# Mus musculus Flrt3 Leucine-rich repeat transmembrane protein FLRT3

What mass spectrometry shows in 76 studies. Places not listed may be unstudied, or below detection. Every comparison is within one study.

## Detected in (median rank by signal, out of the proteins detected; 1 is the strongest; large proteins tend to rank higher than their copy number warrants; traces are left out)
• podocytes  no. 1200 of 7400 (1 study)
• embryo head  no. 2500 of 7400 (1 study)
• lung  no. 2600 of 6300 (13 studies, middle half 2200 to 3400)
• pancreatic cancer organoids  no. 2900 of 5100 (1 study)
• pancreatic cancer cells  no. 3500 of 7100 (1 study)
• jejunum  no. 3600 of 7600 (2 studies, 2400 to 4700)
• cerebellum  no. 3200 of 6000 (1 study)
• head  no. 3100 of 5800 (1 study)
• hippocampus  no. 3500 of 6900 (6 studies, 2300 to 4500)
• GT1-7 cells  no. 2500 of 3700 (1 study)
• neocortex  no. 3100 of 5100 (1 study)
• striatum  no. 3900 of 7800 (3 studies, 2600 to 4200)
• anterior presomitic mesoderm  no. 3900 of 7800 (1 study)
• dentate gyrus  no. 3100 of 4700 (1 study)
• NIH-3T3 cells  no. 3700 of 6800 (1 study)
• cortical neurons  no. 3900 of 7300 (2 studies, 3600 to 4100)
• retina  no. 4000 of 7300 (1 study)
• prefrontal cortex  no. 3800 of 6400 (1 study)
• MIN6 cells  no. 4300 of 8300 (1 study)
• embryonic fibroblasts  no. 4000 of 7300 (2 studies, 4000 to 4100)
• colon epithelial cells  no. 4000 of 6800 (3 studies, 3200 to 4400)
• embryonic cerebral cortex  no. 3900 of 6200 (2 studies, 3500 to 4300)
• cerebral cortex  no. 4200 of 7200 (3 studies, 2300 to 4600)
• primary neurons  no. 4800 of 9200 (1 study)
• brain  no. 4900 of 9400 (3 studies, 4000 to 5600)
• colon epithelium (Mus musculus with Citrobacter rodentium)  no. 4100 of 6300 (1 study)
• embryo  no. 3900 of 5700 (1 study)
• cortex  no. 4400 of 6700 (1 study)
• hippocampal neurons  no. 4900 of 8000 (1 study)
• somites  no. 4900 of 7500 (1 study)
• Hepa 1-6 cells  no. 5200 of 7800 (1 study)
• posterior presomitic mesoderm  no. 5100 of 7400 (1 study)

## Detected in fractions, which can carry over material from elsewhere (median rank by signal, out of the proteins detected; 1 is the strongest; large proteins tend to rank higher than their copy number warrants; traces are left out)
• pancreatic cancer cells, cell surface  no. 100 of 590 (1 study)
• 8661 pancreatic cancer cells, culture medium  no. 320 of 2600 (1 study)

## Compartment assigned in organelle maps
• plasma membrane  cortical neurons, primary neurons

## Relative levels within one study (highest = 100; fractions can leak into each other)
• dorsal spinal cord 100, dorsal root ganglion 20, sciatic nerve 15
• fractions of neural stem cells: nucleus 100, whole 49, cytosol 34
• fractions of 4T1 cells: small extracellular vesicles 100, motile vesicles 32, large extracellular vesicles 30, 2800 g pellet 30, down to blebbisomes 19

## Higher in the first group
• membrane fraction of bone marrow cells from INR leukemic mice co-cultured with bone marrow endothelial cells; Compound 27 Elovl1 inhibitor (7 days) vs vehicle: 2.1x (n=3)
• cultured Kras-driven mouse cancer cells (PMXS vector control line); 24 h starvation vs untreated: 1.3x (n=3)
• EpCAM+ colonic epithelial cells sorted from distal colon of C57BL/6 mice; CRM12 C. rodentium-attached cells (6 dpi) vs uninfected: 1.5x (n=3)
• L3-5 dorsal root ganglia of 4-week-old male mice; spared nerve injury vs sham, 10 days after surgery: 1.6x (n=6)
• L3-5 dorsal root ganglia of 12-week-old female mice; spared nerve injury vs sham, 10 days after surgery: 1.6x (n=6)
• L3-5 dorsal root ganglia of 12-week-old male mice; spared nerve injury vs sham, 10 days after surgery: 1.7x (n=6)
• L3-5 dorsal root ganglia of 4-week-old female mice; spared nerve injury vs sham, 14 days after surgery: 1.5x (n=5); this study has 3 more such comparisons
• duodenum of adult MCPT5Cre x ST2f/f mast cell ST2 conditional knockout mice; Hpb infection (day 14) vs naive, in mast cell ST2 cKO mice: 2.8x (n=4)
• mouse embryonic stem cell-derived gastruloids; 96 h vs 0 h: quantified only in 96 h (n=3)
• mouse embryonic stem cell-derived gastruloids; 120 h vs 0 h: quantified only in 120 h (n=3)
• mouse Hepa1-6 hepatoma cells; 6-AN/Cys@ZIF-8 (24 h) vs untreated: 2.3x (n=4)
• Slc33a1 knockout KPK mouse lung cancer cells; Slc33a1 knockout with empty vector vs Slc33a1 cDNA add-back: 1.5x (n=3)
• quiescent primary lung fibroblasts from mice, grown to confluence in culture; 450 mOsm/l medium vs 350 mOsm/l control, both at 37 °C: 1.3x (n=2)
• cell-surface proteins captured from mouse M1 myeloid leukemia cells; MARCH1 overexpression vs control vector: 2x (n=5)
• mouse embryonic fibroblast (MEF) cells; osmotic stress (sucrose 450 mosm/L, 24 h) vs control medium, both Bpgm knockdown: quantified only in siBPGM osmotic (n=5)
• sciatic nerve of 12-week-old female mice; spared nerve injury vs sham surgery, 7 days after: 2.2x (n=6)
• sciatic nerve of 4-week-old female mice; spared nerve injury vs sham surgery, 7 days after: 1.9x (n=6)
• sciatic nerve of 4-week-old female mice; spared nerve injury vs sham surgery, 14 days after: 2.1x (n=5)
• sciatic nerve of 12-week-old male mice; spared nerve injury vs sham surgery, 7 days after: 2.1x (n=6); this study has 2 more such comparisons

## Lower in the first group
• cultured dorsal root ganglion explants of adult wild-type mice; oxaliplatin (50 uM, 48 h) vs vehicle: 1.6x (n=4)
• medium conditioned for 24 h by gonadal white adipose tissue adipocytes from high-fat-diet-fed mice; medium from Atg7 knockout adipocytes vs medium from wild type adipocytes, both on high-fat diet: 4.6x (n=4)
• cultured mouse keratinocytes co-cultured with dermal fibroblasts; Foxn1 overexpression vs GFP control, both in normoxia: 1.7x
• cultured mouse keratinocytes co-cultured with dermal fibroblasts; Foxn1 overexpression vs GFP control, both in hypoxia: 2x
• lung tissue of mice; bleomycin-induced fibrosis at day 28 vs healthy day 0: 1.7x (n=4)
• conditioned medium of cultured pancreatic cancer cells derived from KPCP mouse tumors; BB94 vs DMSO: 3.8x (n=3)

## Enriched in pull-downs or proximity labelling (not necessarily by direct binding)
• biotinylated proteins captured from hippocampal CA1 of mice; PSD95-TurboID in stratum oriens vs control TurboID: quantified only in Stratum oriens (n=4)
• biotinylated proteins captured from hippocampal CA1 of mice; PSD95-TurboID in stratum radiatum vs control TurboID: quantified only in Stratum radiatum (n=4)
• primary hippocampal neurons from wild-type neonatal mice cultured to DIV12, biotinylated by antibody-guided proximity labeling; anti-IgLON5 antibody-induced IgLON5 cluster proximity labeling vs control IgG labeling: 8.7x (n=4)

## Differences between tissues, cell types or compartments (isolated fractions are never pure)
• extracellular vesicles from mouse 4T1 breast cancer cells; MoVes vs small EVs: 2.8x lower (n=3)
• Mus musculus; cerebellum vs frontal cortex: 2.1x lower (n=8)
• Mus musculus; dorsal spinal cord vs dorsal root ganglia: 4.8x higher (n=6)
• Mus musculus nuclear extract; lung vs liver, ZT7: quantified only in Lung ZT7 (n=3)
• Mus musculus nuclear extract; lung vs liver, ZT10: quantified only in Lung ZT10 (n=3)
• mouse neural stem cells; nucleus vs whole cell input: 2x higher (n=4)
• mouse neural stem cells; nucleus vs cytosol: 2.9x higher (n=4)

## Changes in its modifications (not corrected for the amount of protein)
• S593 phosphorylation (Q8BGT1): ULK1/ULK2 double knockout mouse embryonic fibroblasts; HBSS starvation (1 h) vs fed DMEM, in ULK1-re-expressing cells: 1.9x lower (n=5)
• S593 phosphorylation (Q8BGT1): cultured hippocampal neurons from mouse embryos (DIV21); high KCl (56 mM, 5 min) vs low KCl (5.6 mM, 5 min): 1.4x lower (n=4)
• S632 phosphorylation (Q8BGT1): cultured hippocampal neurons from mouse embryos (DIV21); high KCl (56 mM, 5 min) vs low KCl (5.6 mM, 5 min): 1.8x lower (n=4)
• Y575 phosphotyrosine (Q8BGT1): mouse NMuMG mammary epithelial cells stably expressing the indicated construct; Fgfr2 lacking exon 18 vs full-length Fgfr2: 2.7x higher (n=3)